**Large ribosomal subunit protein bL28m (MRPL28) in Homo sapiens (entries 1 to 212 of 638)**

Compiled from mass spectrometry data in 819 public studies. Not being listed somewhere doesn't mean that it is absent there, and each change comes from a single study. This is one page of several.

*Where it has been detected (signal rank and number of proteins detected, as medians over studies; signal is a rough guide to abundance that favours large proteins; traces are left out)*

  LNCaP AI cells	#830 of 6700 (1 study)
  D283 Med cells	#1000 of 9600 (1 study)
  PEO1 cells	#890 of 6300 (1 study)
  A375R cells	#920 of 5600 (1 study)
  293T cells (Homo sapiens with Severe acute respiratory syndrome coronavirus 2)	#1100 of 7600 (1 study)
  OV231 cells	#1100 of 7200 (1 study)
  pericytes	#1100 of 6500 (1 study)
  HBLAK cells	#720 of 2400 (1 study)
  exocrine pancreas parenchyma	#1200 of 5900 (1 study)
  Merkel cell carcinoma xenograft tumor (Homo sapiens with Mus musculus)	#1600 of 11000 (1 study)
  KYSE-270 cells	#1500 of 8300 (1 study)
  BE(2)-C cells	#1300 of 5400 (2 studies, 870 to 1700)
  pericytes (Homo sapiens with Severe acute respiratory syndrome coronavirus 2)	#1400 of 6500 (1 study)
  pericytes (Homo sapiens with Human immunodeficiency virus 1 with Severe acute respiratory syndrome coronavirus 2)	#1500 of 6500 (1 study)
  SU.86.86 cells	#1600 of 7900 (1 study)
  Flp-In T-REx 293 cells	#1700 of 8300 (1 study)
  SK-N-SH cells (Homo sapiens with Severe acute respiratory syndrome coronavirus 2)	#1300 of 4600 (1 study)
  VCaP cells	#1500 of 6300 (2 studies, 1300 to 1700)
  H4 cells	#1400 of 5100 (1 study)
  SW1710 cells	#970 of 2500 (1 study)
  QBI-293 cells	#1600 of 7000 (1 study)
  293T cells	#1400 of 5400 (2 studies, 1000 to 1800)
  proximal tubular epithelial cells	#1600 of 6400 (1 study)
  BT12 cells	#960 of 2400 (1 study)
  Huh1 cells	#1500 of 5900 (2 studies, 1400 to 1600)
  Huh7 cells (Homo sapiens with Severe acute respiratory syndrome coronavirus 2)	#1500 of 5900 (2 studies, 1000 to 2000)
  A431 cells	#1800 of 7900 (3 studies, 1700 to 2700)
  prostate tumor orthograft (Homo sapiens with Mus musculus)	#1100 of 3000 (1 study)
  EBC-1 cells	#1700 of 7100 (1 study)
  MEG-01 cells	#1800 of 7300 (2 studies, 1200 to 2400)
  RH36 cells	#1400 of 4300 (1 study)
  Caco-2 cells	#1800 of 6800 (3 studies, 1500 to 2800)
  RD cells (Homo sapiens with Enterovirus A71)	#1100 of 2600 (1 study)
  glioma stem cells	#1800 of 7000 (3 studies, 1700 to 5600)
  glioblastoma primary cells	#1200 of 3200 (1 study)
  LS180 cells	#2300 of 11000 (1 study)
  A549 cells (Homo sapiens with Human adenovirus C serotype 5)	#1700 of 5600 (1 study)
  ChiPS4 cells	#1400 of 3900 (1 study)
  Ishikawa cells	#1800 of 6800 (1 study)
  astrocytes (Homo sapiens with Human immunodeficiency virus 1 with Severe acute respiratory syndrome coronavirus 2)	#1700 of 5600 (1 study)
  TT cells	#2000 of 8100 (1 study)
  Calu-3 cells	#2000 of 7400 (2 studies, 1100 to 2800)
  choroid plexus organoids	#1800 of 6300 (1 study)
  skin fibroblasts	#1700 of 5700 (3 studies, 890 to 2700)
  urothelial tumoroids	#1400 of 3800 (1 study)
  mammary xenograft tumor (Homo sapiens with Mus musculus)	#2100 of 8100 (1 study)
  MCF10A cells	#1900 of 6800 (6 studies, 1600 to 3400)
  OV81.2 cells	#2000 of 7200 (1 study)
  VL-17A cells	#1800 of 6100 (1 study)
  SK-BR-3 cells	#1600 of 4400 (2 studies, 1100 to 2000)
  pancreatic cancer cells	#1800 of 5900 (2 studies, 1100 to 2600)
  astrocytes (Homo sapiens with Severe acute respiratory syndrome coronavirus 2)	#1800 of 5600 (1 study)
  prostate cancer organoids	#2000 of 7100 (1 study)
  OVSAHO cells	#1700 of 5000 (1 study)
  acute myeloid leukemia cells	#1600 of 4300 (1 study)
  diffuse intrinsic pontine glioma cells	#1400 of 3300 (1 study)
  iPSC-derived cardiomyocytes	#1900 of 6100 (6 studies, 1400 to 2500)
  ES-2 cells	#1700 of 4800 (1 study)
  patient-derived glioblastoma cells	#1600 of 4100 (1 study)
  TEX cells	#2000 of 6800 (1 study)
  PSN1 cells	#2300 of 8900 (1 study)
  right atrium	#1800 of 5200 (2 studies, 1600 to 2000)
  NIH:OVCAR-3 cells	#1800 of 4900 (1 study)
  KM12 cells	#1900 of 5500 (2 studies, 1500 to 2200)
  H441 cells	#2200 of 7600 (3 studies, 1900 to 3300)
  LNCaP cells	#2000 of 6100 (6 studies, 1100 to 2700)
  HD-MB03 cells	#1700 of 4300 (2 studies, 880 to 2400)
  A2780 cells	#2000 of 6100 (4 studies, 1500 to 2900)
  22Rv1 cells	#1800 of 5200 (7 studies, 1600 to 2400)
  HSC-6 cells	#1500 of 3200 (1 study)
  N/TERT-1 keratinocytes	#2100 of 6900 (1 study)
  Huh7 cells	#2200 of 7500 (8 studies, middle half 1900 to 2600)
  HK-2 cells	#1700 of 4600 (2 studies, 1500 to 2000)
  MelJuSo cells	#1800 of 5000 (2 studies)
  HMC3 cells	#2300 of 8100 (2 studies, 1500 to 3200)
  OVCAR-3 cells	#2400 of 8700 (2 studies, 1600 to 3200)
  SK-MEL-147 cells	#2300 of 8000 (1 study)
  BLM cells	#2300 of 7700 (1 study)
  MD55A3 cells	#2300 of 7700 (1 study)
  iPSC-derived endothelial cells	#2200 of 6700 (1 study)
  endothelial cells	#1700 of 4300 (1 study)
  colorectal cancer organoids	#2100 of 6300 (2 studies, 1800 to 2400)
  cancer-associated fibroblasts	#2200 of 6700 (2 studies, 1800 to 2600)
  RD cells	#2300 of 7700 (2 studies, 2100 to 2600)
  neural progenitor cells	#2300 of 7300 (3 studies, 1900 to 3200)
  lung tumor	#2200 of 6800 (2 studies, 430 to 4000)
  induced hepatocytes	#2100 of 5900 (1 study)
  cardiac organoids	#1900 of 5200 (2 studies, 1800 to 2100)
  K029A cells	#2200 of 6600 (1 study)
  colon goblet cells	#2200 of 6800 (1 study)
  colon cancer cells	#2100 of 6100 (1 study)
  Calu-3 cells (Homo sapiens with Severe acute respiratory syndrome coronavirus 2)	#2300 of 7400 (4 studies, 1500 to 2900)
  JHOC-5 cells	#2300 of 6900 (2 studies, 1700 to 2800)
  SH-SY5Y cells	#2400 of 7500 (13 studies, middle half 2000 to 2700)
  ERα-CALUX cells	#1900 of 4700 (1 study)
  craniopharyngioma	#2000 of 5300 (1 study)
  U-87 MG cells	#2400 of 7400 (3 studies, 1500 to 4100)
  RPE1 cells	#1900 of 4600 (3 studies, 1700 to 3000)
  keratinocytes	#1800 of 4300 (3 studies, 1600 to 2300)
  H460 cells	#1900 of 4800 (2 studies, 1600 to 2200)
  NCI-H1975 cells	#2500 of 7900 (1 study)
  cervical squamous cell carcinoma cells	#2200 of 6300 (1 study)
  rectal cancer	#1800 of 4000 (1 study)
  DAOY cells	#2200 of 5900 (2 studies, 1700 to 2600)
  bladder cancer cell lines	#2000 of 4900 (1 study)
  A549 cells (Homo sapiens with Influenza B virus)	#2100 of 5300 (1 study)
  MO3.13 cells	#1400 of 2400 (2 studies, 710 to 2100)
  transplanted colon organoids	#1900 of 4700 (1 study)
  limbal epithelial stem cells	#1800 of 4100 (1 study)
  bile duct	#1900 of 4600 (1 study)
  MCF7 and T47D cells	#2400 of 7400 (1 study)
  low-grade serous ovarian carcinoma cell lines	#2100 of 5500 (1 study)
  HT-29 cells	#2400 of 7100 (6 studies, 900 to 3700)
  Huh7 cells (Homo sapiens with MERS coronavirus)	#2400 of 6900 (1 study)
  U2OS cells	#2000 of 5000 (19 studies, middle half 1600 to 2900)
  glioblastoma stem cells	#1600 of 2900 (2 studies, 1500 to 1600)
  SW1463 cells	#2700 of 8600 (1 study)
  A549 cells (Homo sapiens with Influenza A virus)	#2400 of 7100 (4 studies, 1900 to 4000)
  right ventricle myocardium	#1500 of 2600 (1 study)
  Ramos cells	#2200 of 5500 (4 studies, 340 to 2800)
  HT-1080 cells	#2600 of 8200 (3 studies, 1800 to 2700)
  SCC-25 cells	#1700 of 3300 (1 study)
  HSMM-C3 cells	#1900 of 4100 (1 study)
  CHLA-266 cells	#1500 of 2700 (1 study)
  MIA PaCa-2 cells	#2300 of 6400 (6 studies, 1900 to 3600)
  prostate cancer cells	#2700 of 8400 (2 studies, 2600 to 2800)
  HEK293 Flp-In cells	#2700 of 8400 (1 study)
  SK-N-SH cells	#1700 of 3300 (1 study)
  mobilized peripheral blood CD34+ cells	#2700 of 8300 (1 study)
  MDA-MB-415 cells	#1900 of 4000 (1 study)
  HL-60 cells	#2200 of 5500 (4 studies, 1600 to 2600)
  SK-MEL-28 cells	#2500 of 7000 (2 studies, 1900 to 3100)
  intestinal epithelial cell monolayers	#2200 of 5500 (1 study)
  IMR-90 cells	#2600 of 7500 (1 study)
  THP-1 cells (Homo sapiens with Semliki Forest virus)	#2100 of 4900 (1 study)
  breast tumor	#2000 of 4600 (3 studies, 1800 to 2700)
  H1299 cells	#2600 of 7500 (2 studies, 1900 to 3200)
  HEK293 cells	#2400 of 6800 (37 studies, middle half 2100 to 2800)
  HK-2 cells (Homo sapiens with Severe acute respiratory syndrome coronavirus 2)	#2000 of 4300 (1 study)
  KM12C cells	#2400 of 6800 (1 study)
  1411H cells	#1400 of 2100 (1 study)
  peripheral blood AML blasts	#2200 of 5500 (1 study)
  leukemic stem/progenitor cells	#2600 of 7800 (1 study)
  left atrium	#2200 of 5300 (1 study)
  BT-549 cells	#2500 of 7000 (3 studies, 2500 to 4700)
  heart left ventricle	#2500 of 6800 (2 studies, 2200 to 2800)
  T-REx-293 cells	#2500 of 7100 (2 studies, 2400 to 2700)
  Caco-2 cells (Homo sapiens with Severe acute respiratory syndrome coronavirus 2)	#2100 of 5100 (4 studies, 1400 to 2700)
  SK-N-BE(2) cells (Homo sapiens with Human alphaherpesvirus 3)	#2200 of 5600 (1 study)
  BT-474 cells	#2300 of 5800 (4 studies, 2000 to 3800)
  double-positive cells	#2300 of 5800 (1 study)
  IGROV1 cells	#2200 of 5200 (1 study)
  dermal microvascular endothelial cells	#2500 of 6700 (2 studies, 2200 to 2800)
  myocardium	#2300 of 6000 (1 study)
  MM.1S cells	#2300 of 5600 (8 studies, middle half 1900 to 3100)
  OECM-1 cells	#2500 of 6700 (1 study)
  LM3 cells	#2200 of 5300 (1 study)
  T47D cells	#2200 of 5200 (6 studies, 1400 to 3500)
  EA.hy926 cells	#2700 of 7900 (2 studies, 2500 to 2900)
  induced neurons	#2700 of 7600 (3 studies, 2100 to 3300)
  HepG2 cells	#2400 of 6200 (19 studies, middle half 1900 to 2500)
  kidney endothelial cells	#2800 of 8500 (1 study)
  pancreatic neuroendocrine neoplasm	#2600 of 7000 (1 study)
  HMy2.C1R cells	#2700 of 7700 (1 study)
  occipital artery	#2000 of 4200 (1 study)
  brain endothelial cells	#2900 of 8500 (1 study)
  valve interstitial cells	#2700 of 7600 (1 study)
  tumor pericytes	#2300 of 5600 (1 study)
  BT-20 cells	#2400 of 6000 (2 studies, 2400 to 2500)
  neurons	#2400 of 5800 (1 study)
  enteroids	#2500 of 6300 (1 study)
  HCC1937 cells	#2000 of 4100 (1 study)
  hepatocyte spheroids	#1700 of 3100 (1 study)
  HUVEC	#2500 of 6500 (5 studies, 2100 to 3600)
  BJ fibroblasts	#1600 of 2500 (1 study)
  MUTZ-3 cells	#2000 of 4200 (1 study)
  lung endothelial cells	#2900 of 8500 (1 study)
  aortic endothelial cells	#2900 of 8600 (1 study)
  TIG-3 cells	#2600 of 6700 (1 study)
  1BR3-hTERT cells	#2700 of 7400 (1 study)
  hepatocytes	#2000 of 4100 (2 studies, 1800 to 2300)
  kidney cortex	#2500 of 6200 (1 study)
  iPS cells	#2600 of 6700 (2 studies, 2300 to 2800)
  organotypic epidermis	#2600 of 6700 (1 study)
  embryonic stem cells	#2700 of 7200 (5 studies, 2100 to 4000)
  SK-MEL-2 cells	#2900 of 8000 (1 study)
  fibroblasts (Homo sapiens with Human betaherpesvirus 5)	#2600 of 6900 (1 study)
  telencephalic organoids	#2400 of 5900 (1 study)
  HUVEC-CS cells	#2500 of 5900 (1 study)
  bone marrow mesenchymal stem cells	#2400 of 5500 (2 studies, 1900 to 2900)
  kidney tubulointerstitium	#2600 of 6800 (1 study)
  HepAD38 cells	#2100 of 4400 (1 study)
  jejunal enterocytes	#2500 of 6200 (1 study)
  KURAMOCHI cells	#2300 of 5100 (1 study)
  LUHMES cells	#2200 of 4700 (2 studies, 1700 to 2700)
  astrocytes	#2200 of 4800 (2 studies, 1700 to 2800)
  SK-OV-3 cells	#2200 of 4800 (3 studies, 1700 to 3100)
  giant cell tumor of bone cells	#2700 of 7000 (1 study)
  induced pluripotent stem cells	#2800 of 7500 (14 studies, middle half 2200 to 3700)
  hCMEC/D3 cells	#2400 of 5500 (2 studies, 2100 to 2700)
  MOLM-13 cells	#2500 of 5800 (3 studies, 1800 to 3700)
  NCI-H660 cells	#3100 of 9500 (1 study)
  SaOS-2 cells	#2400 of 5400 (2 studies, 2200 to 2500)
  THP-1 macrophages (Homo sapiens with Vaccinia virus)	#2800 of 7200 (1 study)
  Huh7 cells (Homo sapiens with SARS coronavirus)	#2600 of 6500 (1 study)
  U937 cells	#2400 of 5400 (4 studies, 2100 to 3800)
  MCF-7 cells	#2600 of 6500 (18 studies, middle half 2200 to 3200)
  HFF-1 cells	#2400 of 5400 (3 studies, 1600 to 3900)
  HEK293T cells	#2400 of 5600 (37 studies, middle half 2000 to 3000)
  CaOV3 cells	#2300 of 5000 (1 study)
  MDA-MB-231-LM2 cells	#2400 of 5600 (1 study)
  osteosarcoma cells	#2700 of 7100 (1 study)